Rattus norvegicus Serine/threonine-protein kinase VRK3 (Vrk3)

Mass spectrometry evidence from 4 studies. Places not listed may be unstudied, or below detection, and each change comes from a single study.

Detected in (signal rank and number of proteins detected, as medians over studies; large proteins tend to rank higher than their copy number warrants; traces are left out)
cultured neuronal cells	#3100 of 6300 (1 study)
INS-1E cells	#4400 of 10000 (1 study)
NR8383 cells	#3800 of 6000 (1 study)

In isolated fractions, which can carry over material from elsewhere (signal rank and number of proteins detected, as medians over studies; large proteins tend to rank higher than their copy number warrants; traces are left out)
INS-1E cells, nucleus	#2400 of 9300 (1 study)

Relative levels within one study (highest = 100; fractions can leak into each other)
fractions of INS-1E cells: nucleus 100, membranes 38, whole 33, cytoplasm 14

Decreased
thapsigargin 200 nM (16 h) vs untreated, in rat INS-1E insulinoma cells: 1.6-fold (n=2)
thapsigargin 200 nM (24 h) vs untreated, in rat INS-1E insulinoma cells: 1.5-fold (n=2)

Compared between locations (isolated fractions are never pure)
cytoplasm vs total lysate, in Rattus norvegicus INS-1E cells: 2.9-fold lower (n=3)
nucleus vs total lysate, in Rattus norvegicus INS-1E cells: 2.7-fold higher (n=3)